MAS1 – Mitochondrial-processing peptidase subunit beta in Saccharomyces cerevisiae

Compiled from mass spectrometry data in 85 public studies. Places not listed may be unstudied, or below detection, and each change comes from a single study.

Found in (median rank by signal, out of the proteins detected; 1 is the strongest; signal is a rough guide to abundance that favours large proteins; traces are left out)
cultured cells — rank 1100 of 3300 (68 studies, middle half 860 to 1300)
meiotic cells — rank 1200 of 2600 (1 study)
colonies — rank 1300 of 2500 (1 study)

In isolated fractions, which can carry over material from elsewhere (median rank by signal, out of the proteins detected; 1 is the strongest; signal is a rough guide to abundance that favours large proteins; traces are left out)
cultured cells, mitochondria — rank 230 of 2600 (7 studies, 120 to 460)
cultured cells, vacuoles — rank 360 of 2100 (1 study)
cultured cells, 3,000 g pellet — rank 570 of 3900 (1 study)
cultured cells, 1,000 g pellet — rank 650 of 3900 (1 study)
cultured cells, soluble fraction — rank 620 of 2100 (1 study)
cultured cells, nucleus — rank 780 of 3400 (2 studies, 680 to 880)

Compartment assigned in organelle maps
mitochondrion — yeast cells

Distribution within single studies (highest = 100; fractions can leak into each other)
fractions of cultured cells: whole 100, carbonate-washed membranes 57, crude membranes 42, ER membranes, Rtn1 immunoisolation 39
fractions of cultured cells: 3,000 g pellet 100, 1,000 g pellet 85, 6,000 g pellet 27

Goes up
37 °C for 60 min vs 25 °C, Hsf1-depleted Msn2/4-deleted cells — Saccharomyces cerevisiae cells — 7.7-fold (n=3)
Hsf1 depletion with Msn2/Msn4 deletion vs wild type, at 37 °C for 60 min — Saccharomyces cerevisiae cells — 3.7-fold (n=3)
42 °C for 30 min vs 25 °C, control strain — Saccharomyces cerevisiae anchor-away strain cells — 2.7-fold (n=3)
desiccated and rehydrated soluble fraction vs total lysate — clarified lysate of Saccharomyces cerevisiae BY4742 cells from log-phase culture — 1.6-fold (n=3)
ethanol vs glucose as carbon source, wild type — Saccharomyces cerevisiae cells — 1.9-fold (n=4)

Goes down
46 °C for 30 min vs 25 °C — soluble fraction of Saccharomyces cerevisiae cultures — 8-fold (n=3)
nitrogen limitation (C/N 50) vs carbon limitation — Saccharomyces cerevisiae chemostat cultures at dilution rate 0.2 per hour — 1.5-fold (n=2)
nitrogen limitation (C/N 115) vs carbon limitation — Saccharomyces cerevisiae chemostat cultures at dilution rate 0.2 per hour — 1.9-fold (n=2)

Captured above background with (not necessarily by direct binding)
DestniID-Odc1 proximity labeling vs empty-vector control — streptavidin pull-downs of desthiobiotin-labeled proteins from Saccharomyces cerevisiae cells — 2.7-fold (n=3)
intermembrane space APEX vs no APEX, wild type — streptavidin pull-downs of biotinylated proteins from isolated mitochondria of Saccharomyces cerevisiae — 3.6-fold (n=4)

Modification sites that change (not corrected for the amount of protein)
S114 phosphorylation (P10507): nitrogen starvation vs exponential growth, wild type — Saccharomyces cerevisiae wild-type cells grown in synthetic dextrose complete medium — 3.1-fold lower (n=6)